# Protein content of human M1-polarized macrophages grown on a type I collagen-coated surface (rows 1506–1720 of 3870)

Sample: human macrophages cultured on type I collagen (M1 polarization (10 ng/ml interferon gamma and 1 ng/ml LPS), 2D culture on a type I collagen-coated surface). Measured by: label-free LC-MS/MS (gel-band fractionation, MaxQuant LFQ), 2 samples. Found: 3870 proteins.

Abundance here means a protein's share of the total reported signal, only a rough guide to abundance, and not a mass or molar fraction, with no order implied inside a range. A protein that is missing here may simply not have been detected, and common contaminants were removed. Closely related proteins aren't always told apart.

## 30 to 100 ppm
ABRACL [Q9P1F3]
ACAD9 [Q9H845]
ACAP2 [Q15057]
ACOT1/ACOT2 [Q86TX2]
ADK [P55263]
ADRM1 [Q16186]
AHCYL1 [O43865]
ALAD [P13716]
ALDH3B1 [P43353]
ANP32B [Q92688]
API5 [Q9BZZ5]
APIP [Q96GX9]
ARFGEF1 [Q9Y6D6]
ARHGAP17 [Q68EM7]
ARHGAP30 [Q7Z6I6]
ATAD2B [Q9ULI0]
ATAD3A [Q9NVI7]
ATP2A3 [Q93084]
ATP6AP2 [O75787]
BROX [Q5VW32]
BZW1 [Q7L1Q6]
C11orf54 [Q9H0W9]
CAMK1 [Q14012]
CASP4 [P49662]
CCDC93 [Q567U6]
CD180 [Q99467]
CD40 [P25942]
CDA [P32320]
CDV3 [Q9UKY7]
CENPF [P49454]
CHD4 [Q14839]
CIAO1 [O76071]
CIRBP [Q14011]
CLASP2 [O75122]
CLPTM1 [O96005]
CNBP [P62633]
COMMD4 [Q9H0A8]
COPS5 [Q92905]
COX6B1 [P14854]
CP [P00450]
CPAP [Q9HC77]
CRK [P46108]
CRKL [P46109]
CRYL1 [Q9Y2S2]
DCUN1D1 [Q96GG9]
DCXR [Q7Z4W1]
DDAH2 [O95865]
DDRGK1 [Q96HY6]
DDX42 [Q86XP3]
DDX46 [A0A0C4DG89]
DENND4C [Q5VZ89]
DIP2B [Q9P265]
DLAT [P10515]
DNAH6 [Q9C0G6]
DNAJC5 [Q9H3Z4]
DOCK5 [Q9H7D0]
DOK3 [Q7L591]
DPP7 [Q9UHL4]
DSP [P15924]
DYNC1LI1 [Q9Y6G9]
DYNLT1 [P63172]
DYSF [O75923]
EDC4 [Q6P2E9]
EEF1E1 [O43324]
EFL1 [Q7Z2Z2]
EIF2AK2 [P19525]
EIF2B1 [Q14232]
EIF3I [Q13347]
EIF4G2 [P78344]
EIF5B [O60841]
EMC4 [Q5J8M3]
EMD [P50402]
ENG [P17813]
EPG5 [Q9HCE0]
ESYT2 [A0FGR8]
F11R [Q9Y624]
FABP3 [P05413]
FAH [P16930]
FDPS [P14324]
FHOD1 [Q9Y613]
FIS1 [Q9Y3D6]
FMNL2 [Q96PY5]
FUNDC2 [Q9BWH2]
GBA1 [P04062]
GGCT [O75223]
GIT2 [Q14161]
GMPPB [Q9Y5P6]
GMPR2 [Q9P2T1]
GNG5 [P63218]
GRN [P28799]
GSK3A [P49840]
GSPT1 [P15170]
GSTZ1 [O43708]
HLA-DQB1 [P01920]
HNRNPAB [Q99729]
HRG [P04196]
HS1BP3 [Q53T59]
HSDL2 [Q6YN16]
HVCN1 [Q96D96]
IDH3B [O43837]
IKBKB [O14920]
IL1RN [P18510]
ILVBL [A1L0T0]
IPO9 [Q96P70]
IST1 [P53990]
ITGAV [P06756]
KPNA4 [O00629]
LACC1 [Q8IV20]
LBR [Q14739]
LILRB2 [Q8N423]
LRRC47 [Q8N1G4]
LSS [P48449]
MARS1 [P56192]
MCTS1 [Q9ULC4]
MESD [Q14696]
MIA3 [Q5JRA6]
MICOS13 [Q5XKP0]
MSRA [Q9UJ68]
MYO1C [O00159]
NAIP [Q13075]
NAXE [Q8NCW5]
NDUFS3 [O75489]
NIT1 [Q86X76]
NME3 [Q13232]
NMI [Q13287]
NQO2 [P16083]
NRAS [P01111]
NRDC [O43847]
NSUN2 [Q08J23]
NT5C2 [P49902]
NUP155 [O75694]
OSBP [P22059]
PAICS [P22234]
PCNA [P12004]
PCYOX1 [Q9UHG3]
PDS5A [Q29RF7]
PEX11B [O96011]
PFAS [O15067]
PGRMC1 [O00264]
PHGDH [O43175]
PILRA [Q9UKJ1]
PNPLA6 [Q8IY17]
POLR2B [P30876]
PPCS [Q9HAB8]
PPP1R7 [Q15435]
PRKAR2A [P13861]
PRPF6 [O94906]
PRRC2C [Q9Y520]
PSMD5 [Q16401]
PSME3 [P61289]
PTGS1 [P23219]
PTK2B [Q14289]
PTRH2 [Q9Y3E5]
PUF60 [Q9UHX1]
PYGM [P11217]
RAB24 [Q969Q5]
RAB27A [P51159]
RAB34 [Q9BZG1]
RAB9A [P51151]
RAD23B [P54727]
RBM8A [Q9Y5S9]
RCC2 [Q9P258]
ROCK2 [O75116]
RPA1 [P27694]
RPS6KA3 [P51812]
RRAGC/RRAGD [Q9HB90]
SAR1B [Q9Y6B6]
SCCPDH [Q8NBX0]
SDHA [P31040]
SEC24D [O94855]
SEC63 [Q9UGP8]
SEL1L [Q9UBV2]
SEPTIN6 [Q14141]
SERBP1 [Q8NC51]
SF3A3 [Q12874]
SFXN1 [Q9H9B4]
SGTB [Q96EQ0]
SH3PXD2B [A1X283]
SIGLEC10 [Q96LC7]
SIGLEC7 [Q9Y286]
SLC12A9 [Q9BXP2]
SLC15A3 [Q8IY34]
SLFN5 [Q08AF3]
SMCHD1 [A6NHR9]
SNAPIN [O95295]
SNRPG/SNRPGP15 [P62308]
SNRPN/SNRPB [P63162]
SOAT1 [P35610]
SORD [Q00796]
SRP54 [P61011]
SRP68 [Q9UHB9]
SRPRA [P08240]
STK4 [Q13043]
STX11 [O75558]
SURF4 [O15260]
SYNE1 [Q8NF91]
SYPL1 [C9JYN0]
TKFC [Q3LXA3]
TM9SF2 [Q99805]
TM9SF3 [Q9HD45]
TMSB10 [P63313]
TOMM22 [Q9NS69]
TOMM70 [O94826]
TPMT [P51580]
TWF1 [Q12792]
U2AF1/U2AF1L4 [Q01081]
UBE2I [P63279]
UNC93B1 [Q9H1C4]
USP4 [Q13107]
USP7 [Q93009]
VPS11 [Q9H270]
VPS16 [Q9H269]
VTA1 [Q9NP79]
WDR11 [Q9BZH6]
WDR91 [A4D1P6]